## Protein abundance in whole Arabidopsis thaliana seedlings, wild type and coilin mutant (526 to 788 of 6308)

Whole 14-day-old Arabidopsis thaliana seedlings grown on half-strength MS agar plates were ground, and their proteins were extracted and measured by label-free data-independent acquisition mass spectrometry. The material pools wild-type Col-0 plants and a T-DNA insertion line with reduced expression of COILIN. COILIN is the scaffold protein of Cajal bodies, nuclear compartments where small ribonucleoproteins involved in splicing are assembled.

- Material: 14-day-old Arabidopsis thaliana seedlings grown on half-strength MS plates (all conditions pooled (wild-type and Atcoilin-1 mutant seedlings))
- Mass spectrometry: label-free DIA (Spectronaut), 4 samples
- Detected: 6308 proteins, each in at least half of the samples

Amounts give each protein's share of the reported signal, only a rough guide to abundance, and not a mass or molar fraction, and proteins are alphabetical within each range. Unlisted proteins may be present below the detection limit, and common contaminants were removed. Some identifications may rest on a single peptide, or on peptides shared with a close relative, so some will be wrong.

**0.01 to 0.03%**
- accD (Acetyl-coenzyme A carboxylase carboxyl transferase subunit beta, chloroplastic) [P56765]
- ACCT2 (Acetyl-CoA acetyltransferase 2) [Q8S4Y1]
- ACLB-1 (ATP-citrate synthase beta chain protein 1) [Q9C522]
- ACO3 (Aconitate hydratase 3, mitochondrial) [Q9SIB9]
- ACO4 (1-aminocyclopropane-1-carboxylate oxidase 4) [Q06588]
- ACP2/ACP3 (Acyl carrier protein 2, chloroplastic) [P25701]
- ACR12 (ACT domain-containing protein ACR12) [Q9LZ23]
- AER (NADPH-dependent oxidoreductase 2-alkenal reductase) [Q39172]
- AHA1 (ATPase 1, plasma membrane-type) [P20649]
- ALATS (Alanine--tRNA ligase) [P36428]
- ALDH2B4 (Aldehyde dehydrogenase family 2 member B4, mitochondrial) [Q9SU63]
- APA2 (Aspartic proteinase A2) [Q8VYL3]
- APM1 (Aminopeptidase M1) [Q8VZH2]
- APS3 (ATP-sulfurylase 3, chloroplastic) [O23324]
- APT1 (Adenine phosphoribosyltransferase 1, chloroplastic) [P31166]
- ASN2 (Asparagine synthetase [glutamine-hydrolyzing] 2) [Q9LV77]
- ASP1 (Aspartate aminotransferase, mitochondrial) [P46643]
- ASP3 (Aspartate aminotransferase 3, chloroplastic) [P46644]
- At1g01080 (RNA-binding (RRM/RBD/RNP motifs) family protein) [AT1G01080]
- At1g01800 (NAD(P)-binding Rossmann-fold superfamily protein) [AT1G01800]
- AT1G03220.1
- At1g04420 (Aldo/keto reducatase family protein) [AT1G04420]
- At1g09310 (T31J12.3 protein) [AT1G09310]
- At1g12230 (transaldolase) [AT1G12230]
- At1g14810 (Semialdehyde dehydrogenase family protein) [AT1G14810]
- AT1G15140.1
- AT1G17100.1
- AT1G48860.1
- At1g54780 (UPF0603 protein At1g54780, chloroplastic) [Q9ZVL6]
- At1g58270 (Expressed protein) [AT1G58270]
- At1g60730 (Probable aldo-keto reductase 5) [Q9ASZ9]
- At1g66430 (Probable fructokinase-6, chloroplastic) [Q9C524]
- At1g70820 (phosphoglucomutase (alpha-D-glucose-1,6-bisphosphate-dependent)) [AT1G70820]
- At1g75280 (Isoflavone reductase homolog P3) [P52577]
- At1g78850 (EP1-like glycoprotein 3) [Q9ZVA4]
- At2g19940 (Probable N-acetyl-gamma-glutamyl-phosphate reductase, chloroplastic) [Q93Z70]
- At2g21250 (NAD(P)-linked oxidoreductase superfamily protein) [AT2G21250]
- At2g23930 (Probable small nuclear ribonucleoprotein G) [O82221]
- At2g27680 (At2g27680/F15K20.22) [AT2G27680]
- AT2G30200.1
- At2g36145 (Expressed protein) [AT2G36145]
- At2g42690 (Phospholipase A1-IIdelta) [Q9SJI7]
- At2g43945 (Cysteine sulfinate desulfinase/cysteine desulfurase and related enzymes) [AT2G43945]
- At2g44920 (Thylakoid lumenal 15 kDa protein 1, chloroplastic) [O22160]
- At3g11710 (Lysine--tRNA ligase, cytoplasmic) [Q9ZPI1]
- At3g20370 (TRAF-like family protein) [AT3G20370]
- At3g20820 (Leucine-rich repeat-containing N-terminal plant-type domain-containing protein) [AT3G20820]
- At3g24170 (Glutathione reductase, cytosolic) [P48641]
- At3g49470 (Nascent polypeptide-associated complex subunit alpha-like protein 2) [Q94JX9]
- At3g52300 (ATP synthase subunit d, mitochondrial) [Q9FT52]
- At3g52990 (Pyruvate kinase) [AT3G52990]
- At3g55410 (2-oxoglutarate dehydrogenase, E1 subunit-like protein) [AT3G55410]
- At3g58140 (Phenylalanine--tRNA ligase, chloroplastic/mitochondrial) [Q94K73]
- At3g63540 (Thylakoid lumenal 19 kDa protein, chloroplastic) [P82658]
- At4g09670 (Uncharacterized oxidoreductase At4g09670) [Q9SZ83]
- At4g10480 (Nascent polypeptide-associated complex subunit alpha-like protein 4) [Q9SZY1]
- At4g18810 (NAD(P)-binding Rossmann-fold superfamily protein) [AT4G18810]
- At4g32260 (ATPase b'-subunit) [AT4G32260]
- At4g34450 (Coatomer subunit gamma) [Q0WW26]
- At5g02160 ((thale cress) hypothetical protein) [AT5G02160]
- At5g07030 (Peptidase A1 domain-containing protein) [AT5G07030]
- AT5G08050.1
- At5g08530 (NADH dehydrogenase [ubiquinone] flavoprotein 1, mitochondrial) [Q9FNN5]
- AT5G08570.1
- At5g11200 (RNA helicase) [AT5G11200]
- At5g14260 (Uncharacterized protein At5g14260) [AT5G14260]
- At5g19440 (NAD-dependent epimerase/dehydratase domain-containing protein) [AT5G19440]
- AT5G19770.1
- At5g24490 (30S ribosomal protein) [AT5G24490]
- AT5G26260.1
- At5g26280 (AT5g26280/T19G15_130) [AT5G26280]
- At5g27470 (Serine--tRNA ligase, cytoplasmic) [Q39230]
- At5g43830 (DUF3700 domain-containing protein) [AT5G43830]
- At5g52840 (Probable NADH dehydrogenase [ubiquinone] 1 alpha subcomplex subunit 5, mitochondrial) [Q9FLX7]
- AT5G57070.1
- At5g66530 (glucose-6-phosphate 1-epimerase) [AT5G66530]
- ATPC (ATP synthase subunit gamma, mitochondrial) [Q96250]
- AXS2 (UDP-D-apiose/UDP-D-xylose synthase 2) [Q9SGE0]
- BCAT3 (Branched-chain-amino-acid aminotransferase 3, chloroplastic) [Q9M401]
- BGLU18 (Beta-D-glucopyranosyl abscisate beta-glucosidase) [Q9SE50]
- BGLU42 (Beta-glucosidase 42) [Q9FIW4]
- BXL1 (Beta-D-xylosidase 1) [Q9FGY1]
- CAC3 (Acetyl-coenzyme A carboxylase carboxyl transferase subunit alpha, chloroplastic) [Q9LD43]
- CAD4 (Cinnamyl alcohol dehydrogenase 4) [P48523]
- CAD7 (Cinnamyl alcohol dehydrogenase 7) [Q02971]
- CAD9 (Probable cinnamyl alcohol dehydrogenase 9) [P42734]
- CALS5 (Callose synthase 5) [Q3B724]
- CARA (Carbamoyl phosphate synthase small chain, chloroplastic) [Q9LVW7]
- CBSX2 (CBS domain-containing protein CBSX2, chloroplastic) [Q9C5D0]
- CCOAOMT1 (Caffeoyl-CoA O-methyltransferase 1) [O49499]
- CCT3 (T-complex protein 1 subunit gamma) [Q84WV1]
- CCT4 (T-complex protein 1 subunit delta) [Q9LV21]
- CCT8 (T-complex protein 1 subunit theta) [Q94K05]
- CHC2 (Clathrin heavy chain 2) [Q0WLB5]
- CHLP (Geranylgeranyl diphosphate reductase, chloroplastic) [Q9CA67]
- CLPP4 (ATP-dependent Clp protease proteolytic subunit 4, chloroplastic) [Q94B60]
- CLPP5 (ATP-dependent Clp protease proteolytic subunit 5, chloroplastic) [Q9S834]
- CLPP6 (ATP-dependent Clp protease proteolytic subunit 6, chloroplastic) [Q9SAA2]
- CLPR2 (ATP-dependent Clp protease proteolytic subunit-related protein 2, chloroplastic) [Q9XJ36]
- CLPR3 (ATP-dependent Clp protease proteolytic subunit-related protein 3, chloroplastic) [Q8L770]
- CLPR4 (ATP-dependent Clp protease proteolytic subunit-related protein 4, chloroplastic) [Q8LB10]
- CLPT2 (ATP-dependent Clp protease ATP-binding subunit CLPT2, chloroplastic) [Q8GW78]
- COR47 (Dehydrin COR47) [P31168]
- CORI3 (Cystine lyase CORI3) [Q9SUR6]
- CP12-1 (Calvin cycle protein CP12-1, chloroplastic) [O22914]
- CP31B (RNA-binding protein CP31B, chloroplastic) [Q9FGS0]
- CPN10 (10 kDa chaperonin, mitochondrial) [P34893]
- CRK3 (CDPK-related kinase 3) [Q9ZUZ2]
- CRT1 (Calreticulin-1) [O04151]
- CSP2 (Cold shock protein 2) [Q41188]
- CURT1A (Protein CURVATURE THYLAKOID 1A, chloroplastic) [O04616]
- CYP18-3 (Peptidyl-prolyl cis-trans isomerase CYP18-3) [P34790]
- CYP74A (Allene oxide synthase, chloroplastic) [Q96242]
- CYSD2 (Bifunctional L-3-cyanoalanine synthase/cysteine synthase D2) [Q9SXS7]
- CYT1 (Mannose-1-phosphate guanylyltransferase 1) [O22287]
- CYTC-1 (Cytochrome c-1) [O23138]
- DAPF (Diaminopimelate epimerase, chloroplastic) [Q9LFG2]
- DEGP1 (Protease Do-like 1, chloroplastic) [O22609]
- DEGP2 (Protease Do-like 2, chloroplastic) [O82261]
- DGR2 (Protein DUF642 L-GALACTONO-1,4-LACTONE-RESPONSIVE GENE 2) [Q94F20]
- DHAD (Dihydroxy-acid dehydratase, chloroplastic) [Q9LIR4]
- DHQS (3-dehydroquinate synthase, chloroplastic) [Q8VYV7]
- DOX1 (Alpha-dioxygenase 1) [Q9SGH6]
- DRMH1 (Dormancy-associated protein homolog 1) [P93017]
- DXR (1-deoxy-D-xylulose 5-phosphate reductoisomerase, chloroplastic) [Q9XFS9]
- E1 ALPHA (Pyruvate dehydrogenase E1 component subunit alpha-1, mitochondrial) [P52901]
- EBP1 (ERBB-3 BINDING PROTEIN 1) [Q96327]
- EMB1467 (NADH dehydrogenase [ubiquinone] iron-sulfur protein 1, mitochondrial) [Q9FGI6]
- EMB3003 (Dihydrolipoyllysine-residue acetyltransferase component 5 of pyruvate dehydrogenase complex, chloroplastic) [Q9C8P0]
- EMB86 (Alanine--tRNA ligase, chloroplastic/mitochondrial) [Q9FFC7]
- ERD10 (Dehydrin ERD10) [P42759]
- FAP3 (Fatty-acid-binding protein 3, chloroplastic) [Q9C8L2]
- FKBP16-3 (Peptidyl-prolyl cis-trans isomerase FKBP16-3, chloroplastic) [O22870]
- FLA13 (Fasciclin-like arabinogalactan protein 13) [Q9FFH6]
- FTRA2 (Ferredoxin-thioredoxin reductase subunit A2, chloroplastic) [Q8LBP6]
- FTRC (Ferredoxin-thioredoxin reductase catalytic chain, chloroplastic) [Q9SJ89]
- FTSH8 (ATP-dependent zinc metalloprotease FTSH 8, chloroplastic) [Q8W585]
- FTSZ1 (Cell division protein FtsZ homolog 1, chloroplastic) [Q42545]
- FTSZ2-1 (Cell division protein FtsZ homolog 2-1, chloroplastic) [O82533]
- FUM2 (Fumarate hydratase 2) [Q9FI53]
- GAD1 (Glutamate decarboxylase 1) [Q42521]
- GAD2 (Glutamate decarboxylase 2) [Q42472]
- GLB1 (Nitrogen regulatory protein P-II homolog) [Q9ZST4]
- GLL22 (GDSL esterase/lipase 22) [Q1H583]
- GLL23 (Inactive GDSL esterase/lipase-like protein 23) [Q8W4H8]
- GLN1-1 (Glutamine synthetase cytosolic isozyme 1-1) [Q56WN1]
- GLP1 (Germin-like protein subfamily 3 member 1) [P94040]
- GLYR1 (Glyoxylate/succinic semialdehyde reductase 1) [Q9LSV0]
- GPX1 (Phospholipid hydroperoxide glutathione peroxidase 1, chloroplastic) [P52032]
- GRXC2 (Glutaredoxin-C2) [Q9FNE2]
- GRXS16 (Bifunctional monothiol glutaredoxin-S16, chloroplastic) [Q8H7F6]
- GSL-OH (Probable 2-oxoacid dependent dioxygenase) [Q9SKK4]
- GSTF6 (Glutathione S-transferase F6) [P42760]
- GSTL3 (Glutathione S-transferase L3) [Q9LZ06]
- GSTU5 (Glutathione S-transferase U5) [P46421]
- GWD1 (Alpha-glucan water dikinase 1, chloroplastic) [Q9SAC6]
- HEL (Hevein-like preproprotein) [P43082]
- HEME1 (Uroporphyrinogen decarboxylase 1, chloroplastic) [Q93ZB6]
- HSP70-4 (Heat shock 70 kDa protein 4) [Q9LHA8]
- HSP70-9 (Heat shock 70 kDa protein 9, mitochondrial) [Q8GUM2]
- IDH6 (Isocitrate dehydrogenase [NAD] catalytic subunit 6, mitochondrial) [Q8LG77]
- IMDH3 (3-isopropylmalate dehydrogenase 3, chloroplastic) [Q9SA14]
- IMPA2 (Importin subunit alpha-2) [F4JL11]
- IPP2 (Isopentenyl-diphosphate Delta-isomerase II, chloroplastic) [Q42553]
- JAL35 (Jacalin-related lectin 35) [O04309]
- KTI5 (Kunitz trypsin inhibitor 5) [Q9LMU2]
- LPD2 (Dihydrolipoyl dehydrogenase 2, chloroplastic) [F4JLP5]
- LTA2 (Dihydrolipoyllysine-residue acetyltransferase component 4 of pyruvate dehydrogenase complex, chloroplastic) [Q9SQI8]
- MEE23 (Monolignol oxidoreductase AtBBE-like 15) [O64743]
- METK3 (S-adenosylmethionine synthase 3) [Q9SJL8]
- MIOX1/MIOX4 (Inositol oxygenase 1) [Q8L799]
- MLP43 (MLP-like protein 43) [Q9SSK5]
- MPPalpha1 (Probable mitochondrial-processing peptidase subunit alpha-1, mitochondrial) [Q9ZU25]
- MPPbeta (Probable mitochondrial-processing peptidase subunit beta, mitochondrial) [Q42290]
- MTHFR2 (Methylenetetrahydrofolate reductase (NADH) 2) [O80585]
- NAI2 (TSA1-like protein) [Q9LSB4]
- ndhH (NAD(P)H-quinone oxidoreductase subunit H, chloroplastic) [P56753]
- ndhO (NAD(P)H-quinone oxidoreductase subunit O, chloroplastic) [Q9S829]
- NLP3 (Omega-amidase, chloroplastic) [Q8RUF8]
- NTR2 (Thioredoxin reductase 2) [Q39242]
- NTRC (NADPH-dependent thioredoxin reductase 3) [O22229]
- OPR1 (12-oxophytodienoate reductase 1) [Q8LAH7]
- OSM34 (Osmotin-like protein OSM34) [P50700]
- P23-1 (Co-chaperone protein p23-1) [Q8L7U4]
- PAA2 (Proteasome subunit alpha type-6-B) [O81147]
- PAD1 (Proteasome subunit alpha type-7-A) [P30186]
- PAE1 (Proteasome subunit alpha type-5-A) [O81149]
- PAF1 (Proteasome subunit alpha type-1-A) [P34066]
- PAG1 (Proteasome subunit alpha type-3) [O23715]
- PAP26 (Bifunctional purple acid phosphatase 26) [Q949Y3]
- PBF1 (Proteasome subunit beta type-1) [P42742]
- PDX13 (Pyridoxal 5'-phosphate synthase subunit PDX1.3) [Q8L940]
- PED1 (3-ketoacyl-CoA thiolase 2, peroxisomal) [Q56WD9]
- PFP-ALPHA1 (Pyrophosphate--fructose 6-phosphate 1-phosphotransferase subunit alpha 1) [Q9SYP2]
- PGD3 (6-phosphogluconate dehydrogenase, decarboxylating 3, chloroplastic) [Q9FFR3]
- PHS1 (Alpha-glucan phosphorylase 1) [Q9LIB2]
- PIFI (Protein POST-ILLUMINATION CHLOROPHYLL FLUORESCENCE INCREASE, chloroplastic) [Q9LVZ5]
- PIP2-1 (Aquaporin PIP2-1) [P43286]
- PIP2-4 (Probable aquaporin PIP2-4) [Q9FF53]
- PKP2 (Plastidial pyruvate kinase 2) [Q9FLW9]
- PNSL5 (Photosynthetic NDH subunit of lumenal location 5, chloroplastic) [Q9ASS6]
- PPC3 (Phosphoenolpyruvate carboxylase 3) [Q84VW9]
- PPD1 (PsbP domain-containing protein 1, chloroplastic) [O23403]
- PPD4 (PsbP domain-containing protein 4, chloroplastic) [O49292]
- PPD6 (PsbP domain-containing protein 6, chloroplastic) [Q9LXX5]
- PRXIIB (Peroxiredoxin-2B) [Q9XEX2]
- psbH (Photosystem II reaction center protein H) [P56780]
- RBG2 (Glycine-rich RNA-binding protein 2, mitochondrial) [Q9SVM8]
- RGGC (RGG repeats nuclear RNA binding protein C) [Q9LVT8]
- RGP2 (UDP-arabinopyranose mutase 2) [Q9LFW1]
- RPL13 (Large ribosomal subunit protein uL13c) [Q9SYL9]
- RPL13AA (Large ribosomal subunit protein uL13z) [Q9SFU1]
- RPL13AD (Large ribosomal subunit protein uL13w) [Q9FKC0]
- RPL13B (Large ribosomal subunit protein eL13z) [P41127]
- RPL14B (Large ribosomal subunit protein eL14y) [Q9T043]
- RPL18AB (Large ribosomal subunit protein eL20y) [P51418]
- RPL19A (Large ribosomal subunit protein eL19x) [Q9SRX2]
- RPL19C (Large ribosomal subunit protein eL19y) [P49693]
- RPL21A (Large ribosomal subunit protein eL21z/eL21y) [Q43291]
- rpl22 (Large ribosomal subunit protein uL22c) [P56795]
- RPL24 (Large ribosomal subunit protein uL24c) [P92959]
- RPL27 (Large ribosomal subunit protein bL27c) [Q9FLN4]
- RPL27C (Large ribosomal subunit protein eL27x) [P51419]
- RPL30B (Large ribosomal subunit protein eL30y) [Q8VZ19]
- RPL30C (Large ribosomal subunit protein eL30x) [Q9LSA3]
- RPL31 (Large ribosomal subunit protein bL31c) [Q9FWS4]
- rpl33 (Large ribosomal subunit protein bL33c) [P56796]
- RPL38A (Large ribosomal subunit protein eL38z/eL38y) [O22860]
- RPL4D (Large ribosomal subunit protein uL4y) [P49691]
- RPL6A (Large ribosomal subunit protein eL6z) [Q9FZ76]
- RPL7C (Large ribosomal subunit protein uL30x) [P60039]
- RPN1A (26S proteasome non-ATPase regulatory subunit 2 homolog A) [Q9SIV2]
- RPN3A (26S proteasome non-ATPase regulatory subunit 3 homolog A) [Q9LNU4]
- RPN7 (26S proteasome non-ATPase regulatory subunit 6 homolog) [Q93Y35]
- RPS10A (Small ribosomal subunit protein eS10z) [Q9SW09]
- RPS10B (Small ribosomal subunit protein eS10y) [Q9FFS8]
- RPS16B (Small ribosomal subunit protein uS9y) [Q9M8X9]
- RPS20A (Small ribosomal subunit protein uS10z/uS10x) [P49200]
- RPS24B (Small ribosomal subunit protein eS24y) [Q8LC83]
- RPS28C (Small ribosomal subunit protein eS28x) [P34789]
- rps5 (Small ribosomal subunit protein uS5c) [P93014]
- RPS6A (Small ribosomal subunit protein eS6z) [O48549]
- RPS7C (Small ribosomal subunit protein eS7x) [Q8LD03]
- RPT4B (26S proteasome regulatory subunit S10B homolog B) [Q9MAK9]
- SBP2 (Selenium-binding protein 2) [Q93WN0]
- SFGH (S-formylglutathione hydrolase) [Q8LAS8]
- STIC2 (Nucleoid-associated protein At2g24020, chloroplastic) [O82230]
- STR4 (Rhodanese-like domain-containing protein 4, chloroplastic) [Q9M158]
- TIC110 (Protein TIC110, chloroplastic) [Q8LPR9]
- TL17 (Thylakoid lumenal 17.4 kDa protein, chloroplastic) [P81760]
- TPP2 (Tripeptidyl-peptidase 2) [F4JVN6]
- TS1 (Threonine synthase 1, chloroplastic) [Q9S7B5]
- TSB2 (Tryptophan synthase beta chain 2, chloroplastic) [P25269]
- TSN1 (Ribonuclease TUDOR 1) [Q8VZG7]
- TUBA6 (Tubulin alpha-6 chain) [P29511]
- TUBB4 (Tubulin beta-4 chain) [P24636]
- TUBB9 (Tubulin beta-9 chain) [P29517]
- VHA-H (V-type proton ATPase subunit H) [Q9LX65]
- VIPP1 (Membrane-associated protein VIPP1, chloroplastic) [O80796]
- WIN1 (Acetylornithine aminotransferase, chloroplastic/mitochondrial) [Q9M8M7]
- XTH4 (Xyloglucan endotransglucosylase/hydrolase protein 4) [Q39099]
- XTH7 (Probable xyloglucan endotransglucosylase/hydrolase protein 7) [Q8LER3]
- XYL1 (Alpha-xylosidase 1) [Q9S7Y7]